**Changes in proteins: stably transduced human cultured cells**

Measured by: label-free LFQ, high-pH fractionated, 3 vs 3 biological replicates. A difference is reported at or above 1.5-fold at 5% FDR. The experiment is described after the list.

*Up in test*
  ACTBL2 Beta-actin-like protein 2 | 14x, 2/2 agree
  SNCA Alpha-synuclein | 4.8x, 3/3 agree
  VTI1A Vesicle transport through interaction with t-SNAREs homolog 1A | 3.6x, 3/3 agree
  IGFBP7 Insulin-like growth factor-binding protein 7 | 2.8x, 3/3 agree
  HSPA2 Heat shock-related 70 kDa protein 2 | 1.9x, 3/3 agree
  VIM Vimentin | 1.9x, 3/3 agree
  MYOF Myoferlin | 1.8x, 3/3 agree
  NFKB2 Nuclear factor NF-kappa-B p100 subunit | 1.7x, 3/3 agree
  HAGH Hydroxyacylglutathione hydrolase, mitochondrial | 1.6x, 3/3 agree

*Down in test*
  TMA7 Translation machinery-associated protein 7 | 11x, 3/3 agree
  FABP1 Fatty acid-binding protein, liver | 7.7x, 3/3 agree
  ZNF195 Zinc finger protein 195 | 6.5x, 3/3 agree
  PCK1 Phosphoenolpyruvate carboxykinase, cytosolic [GTP] | 4x, 2/2 agree
  MTTP Microsomal triglyceride transfer protein large subunit | 3.7x, 3/3 agree
  CPS1 Carbamoyl-phosphate synthase [ammonia], mitochondrial | 3.5x, 3/3 agree
  ACSL5 Long-chain-fatty-acid--CoA ligase 5 | 2.7x, 3/3 agree
  NDUFC2/NDUFC2-KCTD14 NADH dehydrogenase [ubiquinone] 1 subunit C2 | 2.6x, 3/3 agree
  NDRG1 Protein NDRG1 | 2.6x, 3/3 agree
  TGM2 Protein-glutamine gamma-glutamyltransferase 2 | 2.5x, 3/3 agree
  TMEM109 Voltage-gated monoatomic cation channel TMEM109 | 2.5x, 2/2 agree
  CDA Cytidine deaminase | 2.4x, 3/3 agree
  TIMM9 Mitochondrial import inner membrane translocase subunit Tim9 | 2.3x, 3/3 agree
  HK2 Hexokinase-2 | 2.2x, 3/3 agree
  NNMT Nicotinamide N-methyltransferase | 2.1x, 3/3 agree
  GPAT3 Glycerol-3-phosphate acyltransferase 3 | 2x, 3/3 agree
  FDFT1 Squalene synthase | 1.9x, 3/3 agree
  SLC7A2 Cationic amino acid transporter 2 | 1.9x, 3/3 agree
  S100P Protein S100-P | 1.8x, 3/3 agree
  DDAH1 N(G),N(G)-dimethylarginine dimethylaminohydrolase 1 | 1.8x, 3/3 agree
  TMT1A Thiol S-methyltransferase TMT1A | 1.7x, 3/3 agree
  TFRC Transferrin receptor protein 1 | 1.6x, 3/3 agree
  PYGL Glycogen phosphorylase, liver form | 1.6x, 3/3 agree
  AKR1C3 Aldo-keto reductase family 1 member C3 | 1.6x, 3/3 agree
  ASGR1 Asialoglycoprotein receptor 1 | 1.6x, 3/3 agree
  CP Ceruloplasmin | 1.6x, 3/3 agree
  CHORDC1 Cysteine and histidine-rich domain-containing protein 1 | 1.6x, 3/3 agree
  ACSL4 Long-chain-fatty-acid--CoA ligase 4 | 1.6x, 3/3 agree

The comparison: PIM3 overexpression vs empty vector control. PIM3 is a constitutively active serine/threonine kinase of the PIM proto-oncogene family, which promotes cell survival and proliferation. A human liver-derived cancer cell line was stably transduced with a lentiviral vector expressing PIM3 or with the empty vector. Whole-cell proteomes were then compared to see how PIM3 affects cell migration and Rho GTPase signalling.

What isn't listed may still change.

Several hepatocyte proteins are lower with PIM3, including liver fatty acid-binding protein, PEPCK-C, microsomal triglyceride transfer protein, carbamoyl-phosphate synthase 1, the asialoglycoprotein receptor and ceruloplasmin. Vimentin, IGFBP7 and myoferlin are higher, a shift toward a less differentiated, more migratory state. Each side is a single stably selected cell population, so part of the difference could come from selection rather than from PIM3 itself.